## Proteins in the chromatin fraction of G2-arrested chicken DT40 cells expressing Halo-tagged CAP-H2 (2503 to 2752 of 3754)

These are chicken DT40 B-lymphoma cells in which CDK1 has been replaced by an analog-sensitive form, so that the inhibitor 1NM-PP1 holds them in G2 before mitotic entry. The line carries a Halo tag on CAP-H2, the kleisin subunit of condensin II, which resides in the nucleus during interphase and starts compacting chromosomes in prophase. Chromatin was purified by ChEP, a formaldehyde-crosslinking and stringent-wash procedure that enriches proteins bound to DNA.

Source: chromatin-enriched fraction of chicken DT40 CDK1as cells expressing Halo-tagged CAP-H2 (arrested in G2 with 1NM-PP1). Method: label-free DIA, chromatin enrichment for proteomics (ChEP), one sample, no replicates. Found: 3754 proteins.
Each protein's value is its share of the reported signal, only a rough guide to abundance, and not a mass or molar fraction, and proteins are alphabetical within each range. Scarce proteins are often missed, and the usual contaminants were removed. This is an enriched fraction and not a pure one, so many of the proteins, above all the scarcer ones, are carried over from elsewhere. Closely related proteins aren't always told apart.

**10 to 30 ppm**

| symbol | protein name |
| --- | --- |
| A0A8V0XFG4 | KASH domain-containing protein |
| A0A8V0XGA7 | phenylalanine--tRNA ligase |
| A0A8V0XW22 | Methyltransferase type 11 domain-containing protein |
| A0A8V0YVC0 | SAP30 like |
| A0A8V0ZB43 | Proteasome assembly chaperone 3 |
| AARSD1 | Alanyl-tRNA synthetase domain containing 1 |
| ACBD3 | Acyl-CoA binding domain containing 3 |
| ACO1 | Cytoplasmic aconitate hydratase |
| ACSS1A | Acetyl-coenzyme A synthetase |
| ACTC1 | Actin, alpha cardiac muscle 1 |
| ADD3 | Adducin 3 (gamma) |
| ADPRS | ADP-ribosylhydrolase ARH3 |
| AGO3 | Protein argonaute-3 |
| AK2 | Adenylate kinase 2, mitochondrial |
| ALMS1 | ALMS motif domain-containing protein |
| AMFR | Autocrine motility factor receptor |
| ANKRD11 | Ankyrin repeat domain containing 11 |
| ANKRD44 | Serine/threonine-protein phosphatase 6 regulatory ankyrin repeat subunit B |
| AP1B1 | AP complex subunit beta |
| ARHGAP15 | Rho GTPase-activating protein 15 |
| ARVCF | Armadillo repeat deleted in velocardiofacial syndrome |
| ASB3 | Ankyrin repeat and SOCS box containing 3 |
| ATAD3B | ATPase family AAA domain containing 3A |
| ATF2 | Cyclic AMP-dependent transcription factor ATF-2 |
| BAP1 | Ubiquitin carboxyl-terminal hydrolase BAP1 |
| BDP1 | B double prime 1, subunit of RNA polymerase III transcription initiation factor IIIB |
| BRIP1 | Fanconi anemia group J protein homolog |
| C11orf54 | C11orf54 homolog |
| C18orf21 | Chromosome 18 open reading frame 21 |
| C2H5ORF22 | Chromosome 5 open reading frame 22 |
| C5orf24 | Chromosome 5 open reading frame 24 |
| C7orf26 | Integrator complex subunit 15 |
| CABIN1 | Calcineurin binding protein 1 |
| CASP8 | Caspase 8 |
| CBFB | Core-binding factor beta subunit |
| CBLL1 | E3 ubiquitin-protein ligase Hakai |
| CCS | Superoxide dismutase |
| CDCA3 | Cell division cycle associated 3 |
| CENPJ | Centromere protein J |
| CENPP | Centromere protein P |
| CHD6 | DNA helicase |
| CKS1B | Cyclin-dependent kinases regulatory subunit |
| CLIP1 | CAP-Gly domain-containing linker protein 1 |
| COG1 | Conserved oligomeric Golgi complex subunit 1 |
| COPG2 | Coatomer subunit gamma |
| COPS5 | COP9 signalosome subunit 5 |
| CRK | Adapter molecule crk |
| CRKL | CRK like proto-oncogene, adaptor protein |
| CSNK1E | non-specific serine/threonine protein kinase |
| CYB5R4 | Cytochrome b5 reductase 4 |
| CYRIA | CYFIP-related Rac1 interactor A |
| DAP3 | Small ribosomal subunit protein mS29 |
| DCAF5 | DDB1 and CUL4 associated factor 5 |
| DECR1 | 2,4-dienoyl-CoA reductase 1 |
| DECR2 | Peroxisomal 2,4-dienoyl-CoA reductase [(3E)-enoyl-CoA-producing] |
| DERL1 | Derlin |
| DHCR24 | 24-dehydrocholesterol reductase |
| DHRS7 | Dehydrogenase/reductase 7 |
| DRG1 | Developmentally regulated GTP binding protein 1 |
| DUSP12 | protein-tyrosine-phosphatase |
| DUSP23 | Dual specificity phosphatase 23 |
| E2F5 | E2F transcription factor 5 |
| ECPAS | Ecm29 proteasome adaptor and scaffold |
| EEA1 | Early endosome antigen 1 |
| EEF2K | Eukaryotic elongation factor 2 kinase |
| EEF2KMT | Eukaryotic elongation factor 2 lysine methyltransferase |
| EIF2B1 | Translation initiation factor eIF-2B subunit alpha |
| EPC1 | Enhancer of polycomb homolog |
| EPC2 | Enhancer of polycomb homolog |
| EPHX1L | Epoxide hydrolase 1 |
| ERP44 | Endoplasmic reticulum protein 44 |
| ESPL1 | separase |
| ETNK1 | ethanolamine kinase |
| FANCE | FA complementation group E |
| FANCG | Fanconi anemia complementation group G |
| FBLN1 | Fibulin-1 |
| FBXO22 | F-box protein 22 |
| FBXO3 | F-box protein 3 |
| FGFR1OP2 | FGFR1 oncogene partner 2 homolog |
| FHL3 | Four and a half LIM domains 3 |
| FOXJ3 | Forkhead box J2 |
| GALNT2 | Polypeptide N-acetylgalactosaminyltransferase |
| GEMIN8 | Gem nuclear organelle associated protein 8 |
| GINS1 | DNA replication complex GINS protein PSF1 |
| GIT1 | G protein-coupled receptor kinase interacting ArfGAP 1 |
| GLRX5 | Glutaredoxin 5 |
| GNA13 | G protein subunit alpha 13 |
| GPATCH11 | G patch domain-containing protein 11 |
| GRSF1 | G-rich RNA sequence binding factor 1 |
| GTF3C5 | Ral transcription factor IIIC subunit 5 |
| HADH | 3-hydroxyacyl-CoA dehydrogenase |
| HBS1L | HBS1-like protein |
| HDAC7 | Histone deacetylase |
| HEXB | Beta-hexosaminidase |
| HMMR | Hyaluronan mediated motility receptor |
| HSD17B13 | Estradiol 17-beta-dehydrogenase 11 |
| HSDL2 | Hydroxysteroid dehydrogenase-like protein 2 |
| IDH1 | Isocitrate dehydrogenase |
| IFRD1 | Interferon related developmental regulator 1 |
| ING4 | Inhibitor of growth protein 4 |
| IPO11 | Importin 11 |
| IRAG2 | Inositol 1,4,5-triphosphate receptor associated 2 |
| IRAK4 | Interleukin-1 receptor-associated kinase 4 |
| IREB2 | Iron-responsive element-binding protein 2 |
| ITCH | E3 ubiquitin-protein ligase |
| KDM4C | [histone H3]-trimethyl-L-lysine(9) demethylase |
| KDSR | 3-dehydrosphinganine reductase |
| KLHDC4 | Kelch domain containing 4 |
| KPNA1 | Importin subunit alpha-5 |
| KYAT3 | Kynurenine--oxoglutarate transaminase 3 |
| LDAH | Lipid droplet-associated hydrolase |
| LIMD1 | LIM domain-containing protein 1 |
| LOC100859273 | HECT-type E3 ubiquitin transferase |
| LOC100859468 | SLAIN motif-containing protein-like |
| LOC101748694 | C2H2-type domain-containing protein |
| LOC420480 | SSNA1 protein |
| LPXN | Leupaxin |
| LRPAP1 | LDL receptor related protein associated protein 1 |
| LSM3 | LSM3 homolog, U6 small nuclear RNA and mRNA degradation associated |
| MAFK | Transcription factor MafK |
| MAP1LC3B | Microtubule associated protein 1 light chain 3 beta |
| MAPKAPK2 | MAPK activated protein kinase 2 |
| MBTD1 | Mbt domain containing 1 |
| MED21 | Mediator of RNA polymerase II transcription subunit 21 |
| MED22 | Mediator of RNA polymerase II transcription subunit 22 |
| MED28 | Mediator of RNA polymerase II transcription subunit 28 |
| MEF2C | Myocyte enhancer factor 2C |
| METAP2 | Methionine aminopeptidase 2 |
| MGAT2 | Alpha-1,6-mannosyl-glycoprotein 2-beta-N-acetylglucosaminyltransferase |
| MIB1 | RING-type E3 ubiquitin transferase |
| MKLN1 | Muskelin 1 |
| MLF2 | Myeloid leukemia factor 2 |
| MLLT1 | MLLT1 super elongation complex subunit |
| MMS22L | Protein MMS22-like |
| MOSPD1 | Motile sperm domain containing 1 |
| MPG | DNA-3-methyladenine glycosylase II |
| MRPL48 | Mitochondrial ribosomal protein L48 |
| MTMR14 | Myotubularin related protein 14 |
| MTPN | Myotrophin |
| NAP1L4 | Nucleosome assembly protein 1 like 4 |
| NDEL1 | Nuclear distribution protein nudE-like 1 |
| NEDD9 | Neural precursor cell expressed, developmentally down-regulated 9 |
| NMT1 | Glycylpeptide N-tetradecanoyltransferase |
| NNT | proton-translocating NAD(P)(+) transhydrogenase |
| NUBP1 | Nucleotide binding protein 1 |
| NUDT1 | Oxidized purine nucleoside triphosphate hydrolase |
| OARD1 | O-acyl-ADP-ribose deacylase 1 |
| ORC4 | Origin recognition complex subunit 4 |
| PALB2 | Partner and localizer of BRCA2 |
| PCGF6 | Polycomb group ring finger 6 |
| PDCD10 | Programmed cell death protein 10 |
| PDE12 | Phosphodiesterase 12 |
| PDHX | Dihydrolipoamide acetyltransferase component of pyruvate dehydrogenase complex |
| PGM2L1 | Phosphoglucomutase 2 like 1 |
| PGRMC2 | Progesterone receptor membrane component 2 |
| PHAX | Phosphorylated adapter RNA export protein |
| PHF21A | PHD finger protein 21A |
| PIP4K2C | Phosphatidylinositol 5-phosphate 4-kinase type-2 gamma |
| PITPNB | Phosphatidylinositol transfer protein beta isoform |
| PMVK | Phosphomevalonate kinase |
| PNPO | pyridoxal 5'-phosphate synthase |
| POLL | DNA polymerase lambda |
| POLR3C | DNA-directed RNA polymerase III subunit RPC3 |
| POR | NADPH--cytochrome P450 reductase |
| PPM1B | protein-serine/threonine phosphatase |
| PPP2R2A | Serine/threonine-protein phosphatase 2A 55 kDa regulatory subunit B |
| PREB | Prolactin regulatory element binding |
| PRKAR1A | cAMP-dependent protein kinase type I-alpha regulatory subunit |
| PRRC2B | Proline rich coiled-coil 2B |
| PTPA | Serine/threonine-protein phosphatase 2A activator |
| PTPN23 | Protein tyrosine phosphatase non-receptor type 23 |
| PTPN6 | Tyrosine-protein phosphatase non-receptor type |
| PYGL | Alpha-1,4 glucan phosphorylase |
| RAB5A | RAB5A, member RAS onco family |
| RAP1A | small monomeric GTPase |
| RAP1GDS1 | Rap1 GTPase-GDP dissociation stimulator 1 |
| RARS | Arginine--tRNA ligase, cytoplasmic |
| RDH11 | NADP-retinol dehydrogenase |
| RDX | Radixin |
| RFX5 | Regulatory factor X5 |
| RHOC | Rho-related GTP-binding protein RhoC |
| RHOT1 | Mitochondrial Rho GTPase |
| RILPL2 | RILP-like protein 2 |
| RNF8 | E3 ubiquitin-protein ligase CHFR |
| RPS21 | Ribosomal protein S21 |
| RPS6KB1 | Ribosomal protein S6 kinase |
| RSG1 | Ciliogenesis and planar polarity effector 2 |
| SEC24A | SEC24 homolog A, COPII coat complex component |
| SEC61A1 | SEC61 translocon subunit alpha 1 |
| SENP7 | Thioredoxin like 4B |
| SEPHS3 | selenide, water dikinase |
| SEPTIN9 | Septin 9 |
| SETX | Senataxin |
| SKIC8 | Superkiller complex protein 8 |
| SLC38A10 | Solute carrier family 38 member 10 |
| SLC7A6OS | Probable RNA polymerase II nuclear localization protein SLC7A6OS |
| SMC1B | Structural maintenance of chromosomes protein |
| SMS | Spermine synthase |
| SNRNP48 | Small nuclear ribonucleoprotein U11/U12 subunit 48 |
| SNX12 | Sorting nexin 12 |
| SNX17 | Sorting nexin-17 |
| SPHK1 | Sphingosine kinase 1 |
| SPOP | Speckle type BTB/POZ protein |
| SPTAN1 | Spectrin alpha, non-erythrocytic 1 |
| SSBP3 | Single-stranded DNA-binding protein 3 |
| STK38 | Serine/threonine kinase 38 |
| STRAP | Serine-threonine kinase receptor-associated protein |
| STRIP1 | Striatin interacting protein 1 |
| SUB1 | Activated RNA polymerase II transcriptional coactivator p15 |
| SUGT1 | SGT1 homolog, MIS12 kinetochore complex assembly cochaperone |
| TAF7 | TATA-box binding protein associated factor 7 |
| TCF25 | Transcription factor 25 |
| TET2 | Methylcytosine dioxygenase TET |
| TFEB | Transcription factor EB |
| THAP12 | THAP domain containing 12 |
| TIMM44 | Mitochondrial import inner membrane translocase subunit TIM44 |
| TIPIN | TIMELESS-interacting protein |
| TJAP1 | Tight junction-associated protein 1 domain-containing protein |
| TK1 | Thymidine kinase, cytosolic |
| TNFAIP8L1 | Tumor necrosis factor alpha-induced protein 8-like protein 1 |
| TRABD | TraB domain containing |
| TRAK2 | Trafficking kinesin protein 2 |
| TRMT2B | tRNA (uracil(54)-C(5))-methyltransferase |
| TRMT6 | tRNA (adenine(58)-N(1))-methyltransferase non-catalytic subunit TRM6 |
| TSEN15 | tRNA splicing endonuclease subunit 15 |
| TUBGCP2 | Gamma-tubulin complex component |
| TUBGCP3 | Gamma-tubulin complex component |
| UBAP2L | Ubiquitin associated protein 2 like |
| UBE2G1 | E2 ubiquitin-conjugating enzyme |
| UBE3C | HECT-type E3 ubiquitin transferase |
| VPS29 | Vacuolar protein sorting-associated protein 29 |
| WDR26 | WD repeat-containing protein 26 |
| WDR73 | WD repeat domain 73 |
| WDR89 | WD repeat-containing protein 89 |
| WDTC1 | WD and tetratricopeptide repeats 1 |
| XRN1 | 5'-3' exoribonuclease 1 |
| YWHAH | Tyrosine 3-monooxygenase/tryptophan 5-monooxygenase activation protein eta |
| ZCCHC17 | Zinc finger CCHC domain-containing protein 17 |
| ZCCHC9 | Zinc finger CCHC-type containing 9 |
| ZFX | C2H2-type domain-containing protein |
| ZGRF1 | GRF-type domain-containing protein |
| ZNF346 | Zinc finger protein 346 |
| ZNF414 | Zinc finger protein 414 |
| ZNF598 | RING-type E3 ubiquitin transferase |
| ZNF740 | Zinc finger protein 740 |
| ZNF767 | Zinc finger family member 767 |
| ZNF839 | Zinc finger protein 839 |
| ZNFY1 | MHCY region zinc finger protein 1 |
| ZW10 | Zw10 kinetochore protein |
| ZZEF1 | Zinc finger ZZ-type and EF-hand domain containing 1 |